Homo sapiens DNAJB13 (DnaJ homolog subfamily B member 13)

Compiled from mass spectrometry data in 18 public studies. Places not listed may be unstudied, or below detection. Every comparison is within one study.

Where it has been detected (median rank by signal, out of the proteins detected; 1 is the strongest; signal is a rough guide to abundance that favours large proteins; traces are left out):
- upper respiratory tract swabs (Homo sapiens with Severe acute respiratory syndrome coronavirus 2) — no. 450 of 1200 (1 study)
- sperm — no. 690 of 2600 (9 studies, middle half 620 to 940)
- nasal epithelium ALI culture — no. 1000 of 4300 (1 study)
- nasal epithelium ALI culture (Homo sapiens with Severe acute respiratory syndrome coronavirus 2) — no. 1000 of 4300 (1 study)
- small airway — no. 1000 of 2600 (1 study)
- air-liquid interface bronchial epithelial cultures (Homo sapiens with Rhinovirus C) — no. 910 of 1900 (1 study)
- bronchoalveolar lavage fluid — no. 1200 of 3200 (2 studies, 1200 to 1300)
- semen — no. 920 of 1800 (1 study)
- honeycomb cyst airway — no. 1400 of 3500 (1 study)
- lung airway cells — no. 960 of 1500 (1 study)

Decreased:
- STIL vs FOXJ1-negative epithelium — laser-microdissected epithelial cells from human fallopian tube lesions and high-grade serous carcinoma — 2.3-fold (n=8)
- p53 signature vs FOXJ1-negative epithelium — laser-microdissected epithelial cells from human fallopian tube lesions and high-grade serous carcinoma — 3.6-fold (n=5)
- large cell carcinoma vs adenocarcinoma — early-stage non-small cell lung cancer tumours — 1.8-fold (n=22)

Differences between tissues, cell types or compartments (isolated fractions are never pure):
- FOXJ1-positive vs FOXJ1-negative epithelium — laser-microdissected epithelial cells from human fallopian tube lesions and high-grade serous carcinoma — 3.5-fold higher (n=25)